# Rattus norvegicus Anapc4 Anaphase-promoting complex subunit 4 [D3ZUB7]

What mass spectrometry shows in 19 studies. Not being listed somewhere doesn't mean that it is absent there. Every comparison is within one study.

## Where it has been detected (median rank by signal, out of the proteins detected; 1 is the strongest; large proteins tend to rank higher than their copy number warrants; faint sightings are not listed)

bone marrow mesenchymal stromal cells; #1400 of 7300 (1 study)
primitive heart tube; #1700 of 7100 (1 study)
heart primordium; #1700 of 7200 (1 study)
trigeminal ganglion; #1800 of 4800 (1 study)
thymus; #2000 of 3800 (1 study)
NR8383 cells; #2500 of 6000 (1 study)
oligodendrocyte precursor cells; #1900 of 3400 (1 study)
Sertoli cells; #2200 of 4400 (1 study)
INS-1E cells; #3500 of 10000 (1 study)
RCS cells; #2000 of 3400 (1 study)
neurointermediate lobe of pituitary; #3100 of 7400 (2 studies, 2600 to 3700)
astrocytes; #2200 of 3700 (1 study)
PC12 cells; #2300 of 3900 (1 study)
cultured neuronal cells; #3000 of 6300 (1 study)
hippocampus; #3600 of 8500 (2 studies, 2300 to 4800)
spermatids; #2600 of 4200 (1 study)
spermatocytes; #2700 of 4300 (1 study)
cardiomyocytes; #3300 of 5500 (1 study)

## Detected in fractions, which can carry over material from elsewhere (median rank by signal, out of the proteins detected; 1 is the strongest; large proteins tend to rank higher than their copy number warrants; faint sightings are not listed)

liver, microsomes; #1500 of 5400 (1 study)

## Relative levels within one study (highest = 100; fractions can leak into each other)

fractions of INS-1E cells: cytoplasm 100, whole 71, membranes 44, nucleus 35

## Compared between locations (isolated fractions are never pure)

membrane fraction vs total lysate, in Rattus norvegicus INS-1E cells: 1.9-fold lower (n=3)
nucleus vs total lysate, in Rattus norvegicus INS-1E cells: 2.1-fold lower (n=3)

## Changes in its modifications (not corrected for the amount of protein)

S777 phosphorylation (D3ZUB7): hyperosmotic stress vs untreated, in differentiated rat L6 myotubes: 2.3-fold lower (n=3)
S779 phosphorylation (D3ZUB7): hyperosmotic stress vs untreated, in differentiated rat L6 myotubes: 2.3-fold lower (n=3)